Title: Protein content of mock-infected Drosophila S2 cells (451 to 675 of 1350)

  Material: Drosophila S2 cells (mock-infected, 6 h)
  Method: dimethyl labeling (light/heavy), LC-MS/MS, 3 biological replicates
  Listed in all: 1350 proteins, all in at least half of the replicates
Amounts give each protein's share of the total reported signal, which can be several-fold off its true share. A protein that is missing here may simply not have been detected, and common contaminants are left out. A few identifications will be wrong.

rank	gene	protein_name	amount (%)
451	pic	DNA damage-binding protein 1	0.036
452	CG1354	Obg-like ATPase 1	0.036
453	anon-WO0118547.327	Uncharacterized protein, isoform A	0.036
454	cl	Thioredoxin domain-containing protein 17	0.036
455	GstE12	Glutathione S transferase E12, isoform A	0.036
456	Imp	IGF-II mRNA-binding protein	0.036
457	pnut	Protein peanut	0.036
458	RpS30	Ribosomal protein S30, isoform A	0.036
459	Lasp	LIM and SH3 domain protein Lasp	0.036
460	shv	DnaJ homolog shv	0.036
461	SPARC	BM-40	0.036
462	p47	GH01724p	0.036
463	CG5477	GH01011p	0.036
464	iPLA2-VIA	phospholipase A2	0.035
465	RpL29	Large ribosomal subunit protein eL29	0.035
466	Mcm2	DNA replication licensing factor Mcm2	0.035
467	SMAP	FI20236p1	0.035
468	AP-1-2beta	AP complex subunit beta	0.034
469	cib	Ciboulot, isoform A	0.034
470	BEST:LD29996	GH21273p	0.034
471	Arp2	Actin-related protein 2	0.034
472	Sec23	Protein transport protein SEC23	0.034
473	CtsK1	26-29kD-proteinase	0.034
474	Mdh1	Malate dehydrogenase	0.033
475	Aldh7A1	aldehyde dehydrogenase (NAD(+))	0.033
476	dpa	DNA replication licensing factor MCM4	0.033
477	Tst1	Sulfurtransferase	0.033
478	Cand1	Cullin-associated NEDD8-dissociated protein 1	0.032
479	RpL37A	Large ribosomal subunit protein eL43	0.032
480	Hex-A	Hexokinase	0.032
481	eIF4E1	Eukaryotic translation initiation factor 4E1	0.032
482	eIF3f1	Eukaryotic translation initiation factor 3 subunit F-1	0.032
483	mor	Brahma associated protein 155 kDa	0.032
484	anon-WO0118547.80	FI21342p1	0.032
485	CkIIalpha	Casein kinase II subunit alpha	0.031
486	su(r)	Dihydropyrimidine dehydrogenase [NADP(+)]	0.031
487	P5CDh1	Multifunctional fusion protein	0.031
488	lig	Protein lingerer	0.031
489	SC35	LD32469p	0.03
490	sn	Protein singed	0.03
491	cass	Apoptosis inhibitor 5 homolog	0.03
492	Cyt-c-p	Cytochrome c-2	0.03
493	yps	LD37574p	0.03
494	Rab1	FI01544p	0.03
495	RpLP0-like	Ribosome assembly factor mrt4	0.03
496	Ars2	Serrate RNA effector molecule homolog	0.03
497	Kap-alpha3	Importin subunit alpha	0.029
498	128up	Guanylate binding protein 128up	0.029
499	beta-Spec	Spectrin beta chain	0.029
500	Pfdn6	Probable prefoldin subunit 6	0.028
501	Gar1	H/ACA ribonucleoprotein complex subunit 1	0.028
502	RPA3	GEO08380p1	0.028
503	Rpn13	Proteasomal ubiquitin receptor ADRM1 homolog	0.028
504	AP-2alpha	AP-2 complex subunit alpha	0.028
505	polo	Serine/threonine-protein kinase polo	0.028
506	Acbp1	Acyl-CoA binding protein 1, isoform A	0.027
507	Vha44	V-type proton ATPase subunit C	0.027
508	Cpsf6	Cleavage and polyadenylation specificity factor subunit 6	0.027
509	Dek	Protein DEK	0.027
510	SmB	Small nuclear ribonucleoprotein-associated protein B	0.027
511	Non2	LD45195p	0.027
512	eIF3l	Eukaryotic translation initiation factor 3 subunit L	0.027
513	Dmel\CG11151	GEO07753p1	0.027
514	Cp190	Centrosome-associated zinc finger protein Cp190	0.026
515	clu	Protein clueless	0.026
516	l(1)G0334	Pyruvate dehydrogenase E1 component subunit alpha	0.026
517	Pgi	Glucose-6-phosphate isomerase	0.026
518	CG4572-RC	Carboxypeptidase	0.026
519	Prx6a	1-Cys peroxiredoxin	0.026
520	Arp3	Actin-related protein 3	0.026
521	Septin2	Septin-2	0.026
522	Dmel\CG9281	ATP-binding cassette sub-family F member 2	0.026
523	GstT1	Glutathione S transferase T1	0.026
524	Mcm6	DNA replication licensing factor Mcm6	0.026
525	Ar4	LD24696p	0.026
526	Prx5	Peroxiredoxin-5	0.026
527	Rab11	Rab11	0.026
528	Tbcb	Tubulin-binding cofactor B	0.025
529	Dmel\CG4390	S-formylglutathione hydrolase	0.025
530	Nmt	Glycylpeptide N-tetradecanoyltransferase	0.025
531	RpS29	Small ribosomal subunit protein uS14	0.025
532	sesB	ADP,ATP carrier protein	0.025
533	mRpL12	GM03767p	0.025
534	HINT1	Histidine triad nucleotide binding protein 1, isoform B	0.025
535	GstT4	GH16740p	0.024
536	Cbs	Cystathionine beta-synthase	0.024
537	Roe1	GrpE protein homolog, mitochondrial	0.024
538	Dmel\CG9391	Inositol-1-monophosphatase	0.024
539	eIF2beta	Eukaryotic translation initiation factor 2 subunit 2	0.024
540	me31B	ATP-dependent RNA helicase me31b	0.024
541	ncd	Protein claret segregational	0.024
542	Dmel\CG5854	LD23561p	0.024
543	Srp68	Signal recognition particle subunit SRP68	0.024
544	AdSL	Adenylosuccinate lyase	0.024
545	CG30491;CG30495	NADP-retinol dehydrogenase	0.024
546	Apt1	palmitoyl-protein hydrolase	0.023
547	Su(var)205	Heterochromatin protein 1	0.023
548	CtsL1	Cathepsin L1	0.023
549	Mcm3	DNA replication licensing factor Mcm3	0.023
550	Pfdn2	Probable prefoldin subunit 2	0.023
551	Arpc4	Actin-related protein 2/3 complex subunit 4	0.022
552	Bcat	Branched-chain-amino-acid aminotransferase	0.022
553	Dmel\CG1440	Bleomycin hydrolase	0.022
554	epsilonCOP	Coatomer subunit epsilon	0.022
555	Ugp	UTP--glucose-1-phosphate uridylyltransferase	0.022
556	Txl	AT08565p	0.022
557	Dak1	UMP-CMP kinase	0.022
558	Prosbeta3	Proteasome subunit beta type-3	0.022
559	smid	MIP20544p	0.022
560	GstO2	Glutathione S transferase O2, isoform B	0.022
561	Gmppb	Mannose-1-phosphate guanylyltransferase catalytic subunit beta	0.022
562	cora	Protein 4.1 homolog	0.022
563	LeuRS	leucine--tRNA ligase	0.022
564	Dmel\CG1943	GEO05313p1	0.022
565	Dlst	Dihydrolipoyllysine-residue succinyltransferase component of 2-oxoglutarate dehydrogenase complex, mitochondrial	0.022
566	nonA	Protein no-on-transient A	0.022
567	Dmel\CG9577	Delta(3,5)-Delta(2,4)-dienoyl-CoA isomerase, mitochondrial	0.022
568	EloB	Elongin-B	0.021
569	Pabp2	Polyadenylate-binding protein 2	0.021
570	GlnRS	Probable glutamine--tRNA ligase	0.021
571	Rbp1	RNA-binding protein 1	0.021
572	Sar1	small monomeric GTPase	0.021
573	anon-WO0172774.138	GM09977p	0.021
574	Srp54k	Signal recognition particle 54 kDa protein	0.021
575	NHP2	H/ACA ribonucleoprotein complex subunit 2	0.021
576	Dmel\CG8993	GEO01508p1	0.021
577	Pfdn5	Probable prefoldin subunit 5	0.021
578	lark	RNA-binding protein lark	0.021
579	Acc	Acetyl-CoA carboxylase, isoform B	0.021
580	Acat2	Acetyl-CoA acetyltransferase 2	0.021
581	pod1	Coronin	0.021
582	Gpdh1	Glycerol-3-phosphate dehydrogenase [NAD(+)], cytoplasmic	0.02
583	GCC88	GRIP and coiled-coil domain containing 88 kDa	0.02
584	BcDNA:RE63412	E2 ubiquitin-conjugating enzyme	0.02
585	ArgRS	Probable arginine--tRNA ligase, cytoplasmic	0.02
586	TrpRS	Tryptophan--tRNA ligase, cytoplasmic	0.02
587	Hat1	Histone acetyltransferase type B catalytic subunit	0.02
588	RnrS	Ribonucleoside-diphosphate reductase subunit M2	0.02
589	Glyp	Glycogen phosphorylase	0.02
590	UQCR-C1	Mitochondrial-processing peptidase subunit beta	0.02
591	Srp72	Signal recognition particle subunit SRP72	0.019
592	Idh3b	Isocitric dehydrogenase subunit beta	0.019
593	NUCB1	Nucleobindin 1	0.019
594	salsa	RNA helicase aquarius	0.019
595	Cdc37	Hsp90 co-chaperone Cdc37	0.019
596	porin	Voltage-dependent anion-selective channel	0.019
597	CysRS	Cysteine--tRNA ligase, cytoplasmic	0.019
598	Clc	Clathrin light chain	0.019
599	P58IPK	LD25575p	0.019
600	pix	Protein Pixie	0.019
601	CG11005	LD44221p	0.019
602	Dmel\CG9135	CG9135 protein	0.019
603	fax	Failed axon connections	0.019
604	SdhA	Succinate dehydrogenase [ubiquinone] flavoprotein subunit, mitochondrial	0.019
605	CG7483	Eukaryotic initiation factor 4A-III	0.018
606	Pfas	Phosphoribosylformylglycinamidine synthase	0.018
607	Fpps	Farnesyl pyrophosphate synthase	0.018
608	GstD9	Glutathione S transferase D9, isoform A	0.018
609	mbf1	Multiprotein Bridging Factor 1	0.018
610	janA	Sex-regulated protein janus-A	0.018
611	PpD3	protein-serine/threonine phosphatase	0.018
612	und	Methionine aminopeptidase 2	0.018
613	Arf4	ADP ribosylation factor 4	0.018
614	msps	Protein mini spindles	0.018
615	Mcm5	DNA replication licensing factor Mcm5	0.018
616	Ufm1	Ubiquitin-fold modifier 1	0.018
617	Arpc3A	Actin-related protein 2/3 complex subunit 3	0.018
618	Bub3	Mitotic checkpoint protein BUB3	0.018
619	Wdfy2	LD41958p	0.018
620	dod	Putative peptidyl-prolyl cis-trans isomerase dodo	0.017
621	Nt5b	5' nucleotidase B, isoform E	0.017
622	Dmel\CG6028	GH23390p	0.017
623	Dmel\CG5290	FI02004p	0.017
624	Dmel\CG17597	propanoyl-CoA C-acyltransferase	0.017
625	Prps	Ribose-phosphate pyrophosphokinase 2	0.017
626	CG8635	Zinc finger CCCH domain-containing protein 15 homolog	0.017
627	Rpn10	26S proteasome non-ATPase regulatory subunit 4	0.017
628	GS	Glutathione synthetase	0.017
629	CtsF	Cathepsin F	0.017
630	Amun	Amun, isoform A	0.017
631	Snx1	FI18122p1	0.017
632	CG9705	Cold shock domain-containing protein CG9705	0.017
633	Dmel\CG5787	LD23647p	0.017
634	ben	Ubiquitin-conjugating enzyme E2 N	0.017
635	Vps60	Charged multivesicular body protein 5	0.017
636	Ak2	Adenylate kinase 2	0.017
637	Hsp23	Heat shock protein 23	0.017
638	SmD3	Small nuclear ribonucleoprotein Sm D3	0.017
639	D1	Chromosomal protein D1	0.017
640	RpS21	Small ribosomal subunit protein eS21	0.017
641	eIF5	Eukaryotic translation initiation factor 5	0.017
642	Rad23	UV excision repair protein RAD23	0.016
643	Klp10A	Kinesin-like protein Klp10A	0.016
644	Snx6	Sorting nexin	0.016
645	Dmel\CG1236	Glyoxylate reductase/hydroxypyruvate reductase	0.016
646	Hsdl2	Hydroxysteroid dehydrogenase-like protein 2	0.016
647	Rpn12	26S proteasome non-ATPase regulatory subunit 8	0.016
648	ATPsyngamma	ATP synthase subunit gamma, mitochondrial	0.016
649	larp	La-related protein 1	0.016
650	Pef	GH27120p	0.016
651	lwr	Dorsal interacting protein 4	0.016
652	Dhx15	ATP-dependent RNA helicase DHX15 homolog	0.016
653	Fs(2)Ket	Importin subunit beta	0.016
654	ERp44	Endoplasmic reticulum protein 44, isoform C	0.016
655	GstE2	Glutathione S transferase E2	0.016
656	Adss	Adenylosuccinate synthetase	0.016
657	Vps35	Vacuolar protein sorting-associated protein 35	0.015
658	CG3760	Protein CDV3 homolog	0.015
659	Dmel\CG7789	3'(2'),5'-bisphosphate nucleotidase 1	0.015
660	HDAC1	Histone deacetylase HDAC1	0.015
661	DCTN2-p50	Dynactin subunit 2	0.015
662	Nepl3	LD31822p	0.015
663	HmgD	High mobility group protein D	0.015
664	eIF4B	Eukaryotic initiation factor 4B	0.015
665	vnc	N-terminal amino-acid N(alpha)-acetyltransferase NatA	0.015
666	SpdS	Spermidine synthase, isoform A	0.015
667	Pect	ethanolamine-phosphate cytidylyltransferase	0.015
668	Urod	Uroporphyrinogen decarboxylase	0.015
669	sw	Cytoplasmic dynein 1 intermediate chain	0.015
670	GMF	Glia maturation factor	0.015
671	Rae1	Protein Rae1	0.015
672	alph	Alphabet, isoform A	0.015
673	Dmel\CG7054	GH14779p	0.015
674	cg1316	RE70333p	0.015
675	Pmm2	Phosphomannomutase	0.015